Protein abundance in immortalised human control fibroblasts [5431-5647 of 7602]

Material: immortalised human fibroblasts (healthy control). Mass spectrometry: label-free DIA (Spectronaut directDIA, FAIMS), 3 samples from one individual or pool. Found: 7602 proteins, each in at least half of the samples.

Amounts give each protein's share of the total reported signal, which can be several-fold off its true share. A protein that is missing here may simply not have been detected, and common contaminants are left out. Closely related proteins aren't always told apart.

Gene	Protein id	Protein	Amount (ppm)	Found in
MIDEAS	Q6PJG2	Mitotic deacetylase-associated SANT domain protein	6.5	3/3
KATNAL1	Q9BW62	Katanin p60 ATPase-containing subunit A-like 1	6.5	3/3
NHSL3	Q9P206	NHS-like protein 3	6.5	3/3
TOR3A	Q9H497	Torsin-3A	6.5	3/3
JADE1	Q6IE81	Protein Jade-1	6.5	3/3
SLC35B1	P78383	Solute carrier family 35 member B1	6.5	3/3
SPAST	Q9UBP0	Spastin	6.4	3/3
ZNF281	Q9Y2X9	Zinc finger protein 281	6.4	3/3
TFAP2C	Q92754	Transcription factor AP-2 gamma	6.4	3/3
ACSS1	Q9NUB1	Acetyl-coenzyme A synthetase 2-like, mitochondrial	6.4	3/3
RMC1	Q96DM3	Regulator of MON1-CCZ1 complex	6.4	3/3
NDFIP1	Q9BT67	NEDD4 family-interacting protein 1	6.4	3/3
PRSS23	O95084	Serine protease 23	6.4	3/3
KAT8	Q9H7Z6	Histone acetyltransferase KAT8	6.4	3/3
NECTIN1	Q15223	Nectin-1	6.4	3/3
CROT	Q9UKG9	Peroxisomal carnitine O-octanoyltransferase	6.4	3/3
RPUSD2	Q8IZ73	Pseudouridylate synthase RPUSD2	6.4	3/3
SPATA20	Q8TB22	Spermatogenesis-associated protein 20	6.4	3/3
ING4	Q9UNL4	Inhibitor of growth protein 4	6.4	3/3
FSAF1	Q8NDD1	40S small subunit processome assembly factor 1	6.4	3/3
CXXC1	Q9P0U4	CXXC-type zinc finger protein 1	6.4	3/3
FOXRED2	Q8IWF2	FAD-dependent oxidoreductase domain-containing protein 2	6.4	3/3
EIF4E2	O60573	Eukaryotic translation initiation factor 4E type 2	6.4	3/3
OVCA2	Q8WZ82	Esterase OVCA2	6.4	3/3
ATN1	P54259	Atrophin-1	6.4	3/3
PPP2R3A	Q06190	Serine/threonine-protein phosphatase 2A regulatory subunit B'' subunit alpha	6.4	3/3
CUTA	O60888	Protein CutA	6.4	3/3
EXTL3	O43909	Exostosin-like 3	6.4	3/3
NEPRO	Q6NW34	Nucleolus and neural progenitor protein	6.4	3/3
RIMOC1	A6NDU8	RAB7A-interacting MON1-CCZ1 complex subunit 1	6.4	3/3
STK25	O00506	Serine/threonine-protein kinase 25	6.4	3/3
FAM111B	Q6SJ93	Serine protease FAM111B	6.4	3/3
TMEM59	Q9BXS4	Transmembrane protein 59	6.4	3/3
CEP192	Q8TEP8	Centrosomal protein of 192 kDa	6.4	3/3
SLC7A6	Q92536	Y+L amino acid transporter 2	6.4	3/3
PIGG	Q5H8A4	GPI ethanolamine phosphate transferase 2, catalytic subunit	6.3	3/3
CDKN1A	P38936	Cyclin-dependent kinase inhibitor 1	6.3	3/3
CTBS	Q01459	Di-N-acetylchitobiase	6.3	3/3
RNF138	Q8WVD3	E3 ubiquitin-protein ligase RNF138	6.3	3/3
TRAPPC11	Q7Z392	Trafficking protein particle complex subunit 11	6.3	3/3
WDR81	Q562E7	WD repeat-containing protein 81	6.3	3/3
MYCBP2	O75592	E3 ubiquitin-protein ligase MYCBP2	6.3	3/3
ALKBH1	Q13686	Nucleic acid dioxygenase ALKBH1	6.3	3/3
COMMD1	Q8N668	COMM domain-containing protein 1	6.3	3/3
BMPER	Q8N8U9	BMP-binding endothelial regulator protein	6.3	3/3
DROSHA	Q9NRR4	Ribonuclease 3	6.3	3/3
SECISBP2L	Q93073	Selenocysteine insertion sequence-binding protein 2-like	6.3	3/3
ACTR5	Q9H9F9	Actin-related protein 5	6.3	3/3
GATAD1	Q8WUU5	GATA zinc finger domain-containing protein 1	6.3	3/3
SH3BP1	Q9Y3L3	SH3 domain-binding protein 1	6.3	3/3
ZDHHC6	Q9H6R6	Palmitoyltransferase ZDHHC6	6.3	3/3
RAPGEF6	Q8TEU7	Rap guanine nucleotide exchange factor 6	6.3	3/3
RNPC3	Q96LT9	RNA-binding region-containing protein 3	6.3	3/3
MTHFSD	Q2M296	Methenyltetrahydrofolate synthase domain-containing protein	6.3	3/3
SETD7	Q8WTS6	Histone-lysine N-methyltransferase SETD7	6.3	3/3
CSNK1E	P49674	Casein kinase I isoform epsilon	6.3	3/3
RUFY2	Q8WXA3	RUN and FYVE domain-containing protein 2	6.3	3/3
PECR	Q9BY49	Peroxisomal trans-2-enoyl-CoA reductase	6.3	3/3
TOPORS	Q9NS56	E3 ubiquitin-protein ligase Topors	6.3	3/3
MSRA	Q9UJ68	Mitochondrial peptide methionine sulfoxide reductase	6.3	3/3
CENPK	Q9BS16	Centromere protein K	6.3	3/3
PIGO	Q8TEQ8	GPI ethanolamine phosphate transferase 3, catalytic subunit	6.3	3/3
STX17	P56962	Syntaxin-17	6.3	3/3
HMBS	P08397	Porphobilinogen deaminase	6.3	3/3
FBXO30	Q8TB52	F-box only protein 30	6.3	3/3
EML3	Q32P44	Echinoderm microtubule-associated protein-like 3	6.3	3/3
AHDC1	Q5TGY3	Transcription factor Gibbin	6.3	3/3
SDR39U1	Q9NRG7	Epimerase family protein SDR39U1	6.3	3/3
TCF4	P15884	Transcription factor 4	6.3	3/3
LYN	P07948	Tyrosine-protein kinase Lyn	6.2	3/3
WIPF2	Q8TF74	WAS/WASL-interacting protein family member 2	6.2	3/3
YJU2	Q9BW85	Splicing factor YJU2	6.2	3/3
AKAP9	Q99996	A-kinase anchor protein 9	6.2	3/3
FAM83D	Q9H4H8	Protein FAM83D	6.2	3/3
RHBDD1	Q8TEB9	Rhomboid-related protein 4	6.2	3/3
VPS8	Q8N3P4	Vacuolar protein sorting-associated protein 8 homolog	6.2	3/3
BCL10	O95999	B-cell lymphoma/leukemia 10	6.2	3/3
MIEF1	Q9NQG6	Mitochondrial dynamics protein MIEF1	6.2	3/3
APBB2	Q92870	Amyloid beta precursor protein binding family B member 2	6.2	3/3
MANBA	O00462	Beta-mannosidase	6.2	3/3
PLCD3	Q8N3E9	1-phosphatidylinositol 4,5-bisphosphate phosphodiesterase delta-3	6.2	3/3
ZNHIT2	Q9UHR6	Zinc finger HIT domain-containing protein 2	6.2	3/3
BORCS7	Q96B45	BLOC-1-related complex subunit 7	6.2	3/3
SBNO1	A3KN83	Protein strawberry notch homolog 1	6.2	3/3
SMAD5	Q99717	Mothers against decapentaplegic homolog 5	6.2	3/3
OSBPL6	Q9BZF3	Oxysterol-binding protein-related protein 6	6.2	3/3
MAGED1	Q9Y5V3	Melanoma-associated antigen D1	6.2	3/3
ERCC1	P07992	DNA excision repair protein ERCC-1	6.2	3/3
VRK3	Q8IV63	Serine/threonine-protein kinase VRK3	6.2	3/3
GPSM1	Q86YR5	G-protein-signaling modulator 1	6.2	3/3
CEP290	O15078	Centrosomal protein of 290 kDa	6.2	3/3
SCRN3	Q0VDG4	Secernin-3	6.2	3/3
AKAP10	O43572	A-kinase anchor protein 10, mitochondrial	6.1	3/3
GPD1L	Q8N335	Glycerol-3-phosphate dehydrogenase 1-like protein	6.1	3/3
PARG	Q86W56	Poly(ADP-ribose) glycohydrolase	6.1	3/3
EXD2	Q9NVH0	Exonuclease 3'-5' domain-containing protein 2	6.1	3/3
SMPDL3A	Q92484	Cyclic GMP-AMP phosphodiesterase SMPDL3A	6.1	3/3
EMC10	Q5UCC4	ER membrane protein complex subunit 10	6.1	3/3
IKBKG	Q9Y6K9	NF-kappa-B essential modulator	6.1	3/3
ZNF629	Q9UEG4	Zinc finger protein 629	6.1	3/3
CWF19L2	Q2TBE0	CWF19-like protein 2	6.1	3/3
MKRN2	Q9H000	E3 ubiquitin-protein ligase makorin-2	6.1	3/3
MIOS	Q9NXC5	GATOR2 complex protein MIOS	6.1	3/3
GCFC2	P16383	Intron Large complex component GCFC2	6.1	3/3
GID4	Q8IVV7	Glucose-induced degradation protein 4 homolog	6.1	3/3
RNF13	O43567	E3 ubiquitin-protein ligase RNF13	6.1	3/3
SIPA1L1	O43166	Signal-induced proliferation-associated 1-like protein 1	6.1	3/3
WDR91	A4D1P6	WD repeat-containing protein 91	6.1	3/3
DGKA	P23743	Diacylglycerol kinase alpha	6.1	3/3
VPS37A	Q8NEZ2	Vacuolar protein sorting-associated protein 37A	6.1	3/3
GTPBP2	Q9BX10	GTP-binding protein 2	6.1	3/3
ATG5	Q9H1Y0	Autophagy protein 5	6.1	3/3
SPNS1	Q9H2V7	Protein spinster homolog 1	6.1	3/3
RNF114	Q9Y508	E3 ubiquitin-protein ligase RNF114	6.1	3/3
WASHC2C	Q9Y4E1	WASH complex subunit 2C	6.1	3/3
ARMCX2	Q7L311	Armadillo repeat-containing X-linked protein 2	6	3/3
KCTD3	Q9Y597	BTB/POZ domain-containing protein KCTD3	6	3/3
SDHAF4	Q5VUM1	Succinate dehydrogenase assembly factor 4, mitochondrial	6	3/3
AK5	Q9Y6K8	Adenylate kinase isoenzyme 5	6	3/3
TUFT1	Q9NNX1	Tuftelin	6	3/3
PBX2	P40425	Pre-B-cell leukemia transcription factor 2	6	3/3
RPP14	O95059	Ribonuclease P protein subunit p14	6	3/3
ANKRD27	Q96NW4	Ankyrin repeat domain-containing protein 27	6	3/3
ANGEL2	Q5VTE6	Protein angel homolog 2	6	3/3
TMED8	Q6PL24	Protein TMED8	6	3/3
AGPAT4	Q9NRZ5	1-acyl-sn-glycerol-3-phosphate acyltransferase delta	6	3/3
MELTF	P08582	Melanotransferrin	6	3/3
SMYD3	Q9H7B4	Histone-lysine N-methyltransferase SMYD3	6	3/3
GOLM2	Q6P4E1	Protein GOLM2	6	3/3
SLC35B3	Q9H1N7	Adenosine 3'-phospho 5'-phosphosulfate transporter 2	6	3/3
KDM4A	O75164	Lysine-specific demethylase 4A	6	3/3
TACSTD2	P09758	Tumor-associated calcium signal transducer 2	6	3/3
RP9	Q8TA86	Retinitis pigmentosa 9 protein	6	3/3
BEND3	Q5T5X7	BEN domain-containing protein 3	6	3/3
MRPL30	Q8TCC3	Large ribosomal subunit protein uL30m	6	3/3
PRELID1	Q9Y255	PRELI domain-containing protein 1, mitochondrial	6	3/3
ZNF451	Q9Y4E5	E3 SUMO-protein ligase ZNF451	6	3/3
GEMIN2	O14893	Gem-associated protein 2	6	3/3
DSTYK	Q6XUX3	Dual serine/threonine and tyrosine protein kinase	6	3/3
EMC9	Q9Y3B6	ER membrane protein complex subunit 9	6	3/3
RABEP2	Q9H5N1	Rab GTPase-binding effector protein 2	6	3/3
SHPK	Q9UHJ6	Sedoheptulokinase	6	3/3
MBTPS1	Q14703	Membrane-bound transcription factor site-1 protease	5.9	3/3
SAMD4B	Q5PRF9	Protein Smaug homolog 2	5.9	3/3
DPYD	Q12882	Dihydropyrimidine dehydrogenase [NADP(+)]	5.9	3/3
ITPR2	Q14571	Inositol 1,4,5-trisphosphate-gated calcium channel ITPR2	5.9	3/3
AVEN	Q9NQS1	Cell death regulator Aven	5.9	3/3
STEEP1	Q9H5V9	STING ER exit protein	5.9	3/3
CENPW	Q5EE01	Centromere protein W	5.9	3/3
DENND10	Q8TCE6	DENN domain-containing protein 10	5.9	3/3
FAS	P25445	Tumor necrosis factor receptor superfamily member 6	5.9	3/3
XYLT2	Q9H1B5	Xylosyltransferase 2	5.9	3/3
DOHH	Q9BU89	Deoxyhypusine hydroxylase	5.9	3/3
CRIP1	P50238	Cysteine-rich protein 1	5.9	2/3
NEFM	P07197	Neurofilament medium polypeptide	5.9	3/3
POLR2J/POLR2J3	P52435	DNA-directed RNA polymerase II subunit RPB11-a	5.9	3/3
VGLL3	A8MV65	Transcription cofactor vestigial-like protein 3	5.9	3/3
INPP4B	O15327	Inositol polyphosphate 4-phosphatase type II	5.9	3/3
RLF	Q13129	Zinc finger protein Rlf	5.9	3/3
NMT2	O60551	Glycylpeptide N-tetradecanoyltransferase 2	5.9	3/3
LYPLAL1	Q5VWZ2	Lysophospholipase-like protein 1	5.9	3/3
NFXL1	Q6ZNB6	NF-X1-type zinc finger protein NFXL1	5.9	3/3
SYNJ1	O43426	Synaptojanin-1	5.9	3/3
PIGB	Q92521	GPI alpha-1,2-mannosyltransferase 3	5.9	3/3
AEBP1	Q8IUX7	Adipocyte enhancer-binding protein 1	5.9	3/3
SACS	Q9NZJ4	Sacsin	5.9	3/3
NRG1	Q02297	Pro-neuregulin-1, membrane-bound isoform	5.9	3/3
TGFBR1	P36897	TGF-beta receptor type-1	5.9	3/3
SFXN4	Q6P4A7	Sideroflexin-4	5.9	3/3
BRMS1	Q9HCU9	Breast cancer metastasis-suppressor 1	5.9	3/3
GSTCD	Q8NEC7	Glutathione S-transferase C-terminal domain-containing protein	5.8	3/3
LZTS2	Q9BRK4	Leucine zipper putative tumor suppressor 2	5.8	3/3
DESI2	Q9BSY9	Deubiquitinase DESI2	5.8	3/3
PHF10	Q8WUB8	PHD finger protein 10	5.8	3/3
CETN1	Q12798	Centrin-1	5.8	3/3
RBSN	Q9H1K0	Rabenosyn-5	5.8	3/3
SRGAP1	Q7Z6B7	SLIT-ROBO Rho GTPase-activating protein 1	5.8	3/3
IRF2	P14316	Interferon regulatory factor 2	5.8	3/3
DHX34	Q14147	Probable ATP-dependent RNA helicase DHX34	5.8	3/3
ARHGAP5	Q13017	Rho GTPase-activating protein 5	5.8	3/3
RB1CC1	Q8TDY2	RB1-inducible coiled-coil protein 1	5.8	3/3
CDCA3	Q99618	Cell division cycle-associated protein 3	5.8	3/3
ZFAND6	Q6FIF0	AN1-type zinc finger protein 6	5.8	3/3
SYTL2	Q9HCH5	Synaptotagmin-like protein 2	5.8	3/3
GLTP	Q9NZD2	Glycolipid transfer protein	5.8	3/3
LDB1	Q86U70	LIM domain-binding protein 1	5.8	3/3
TCP11L1	Q9NUJ3	T-complex protein 11-like protein 1	5.8	3/3
MYPN	Q86TC9	Myopalladin	5.8	3/3
SLC5A6	Q9Y289	Sodium-dependent multivitamin transporter	5.8	3/3
NACAD	O15069	NAC-alpha domain-containing protein 1	5.8	3/3
SRR	Q9GZT4	Serine racemase	5.8	3/3
ADGRG6	Q86SQ4	Adhesion G-protein coupled receptor G6	5.8	3/3
IQSEC1	Q6DN90	IQ motif and SEC7 domain-containing protein 1	5.8	3/3
EGLN1	Q9GZT9	Egl nine homolog 1	5.8	3/3
CHTF18	Q8WVB6	Chromosome transmission fidelity protein 18 homolog	5.7	3/3
TMT1A	Q9H8H3	Thiol S-methyltransferase TMT1A	5.7	3/3
TMEM131L	A2VDJ0	Transmembrane protein 131-like	5.7	3/3
PEX1	O43933	Peroxisomal ATPase PEX1	5.7	3/3
EFEMP2	O95967	EGF-containing fibulin-like extracellular matrix protein 2	5.7	3/3
ZNF217	O75362	Zinc finger protein 217	5.7	3/3
RAD1	O60671	Cell cycle checkpoint protein RAD1	5.7	3/3
NUBPL	Q8TB37	Iron-sulfur cluster transfer protein NUBPL	5.7	3/3
PRKD3	O94806	Serine/threonine-protein kinase D3	5.7	3/3
PRMT9	Q6P2P2	Protein arginine N-methyltransferase 9	5.7	3/3
AMOTL2	Q9Y2J4	Angiomotin-like protein 2	5.7	3/3
MTMR9	Q96QG7	Myotubularin-related protein 9	5.7	3/3
VMA21	Q3ZAQ7	Vacuolar ATPase assembly integral membrane protein VMA21	5.7	3/3
POMP	Q9Y244	Proteasome maturation protein	5.7	3/3
C2CD2	Q9Y426	C2 domain-containing protein 2	5.7	3/3
MCM10	Q7L590	Protein MCM10 homolog	5.7	3/3
PIPSL	A2A3N6	Putative PIP5K1A and PSMD4-like protein	5.7	3/3
MITD1	Q8WV92	MIT domain-containing protein 1	5.7	3/3
FHL1	Q13642	Four and a half LIM domains protein 1	5.7	3/3
URGCP	Q8TCY9	Up-regulator of cell proliferation	5.7	3/3
BRWD1	Q9NSI6	Bromodomain and WD repeat-containing protein 1	5.7	3/3
CLN3	Q13286	Battenin	5.7	3/3
WASF3	Q9UPY6	Actin-binding protein WASF3	5.7	3/3